## Rattus norvegicus Itgb1bp1, Integrin subunit beta 1 binding protein 1 [B5DFL3]

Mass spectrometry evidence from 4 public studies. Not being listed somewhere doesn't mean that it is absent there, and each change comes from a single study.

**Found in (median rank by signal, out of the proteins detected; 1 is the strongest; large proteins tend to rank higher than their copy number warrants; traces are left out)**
• nucleus accumbens: #3100 of 5900 (2 studies, 1900 to 4200)

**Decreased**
• rat INS-1E insulinoma cells | thapsigargin 200 nM (24 h) vs untreated | 1.4x (n=2)

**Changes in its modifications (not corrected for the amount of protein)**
• S34 phosphorylation (B5DFL3): differentiated rat L6 myotubes | aripiprazole vs untreated | 2.7x higher (n=4)
• S37 phosphorylation (B5DFL3): differentiated rat L6 myotubes | aripiprazole vs untreated | quantified only in aripiprazole (n=4)
• S41 phosphorylation (B5DFL3): differentiated rat L6 myotubes | aripiprazole vs untreated | 2.4x higher (n=4)
• S41 phosphorylation (B5DFL3): differentiated rat L6 myotubes | thapsigargin vs untreated | 1.7x higher (n=4)
• S41 phosphorylation (B5DFL3): differentiated rat L6 myotubes | TPA vs untreated | 1.8x higher (n=3)
• T38 phosphorylation (B5DFL3): differentiated rat L6 myotubes | DNP vs untreated | 3.8x higher (n=4)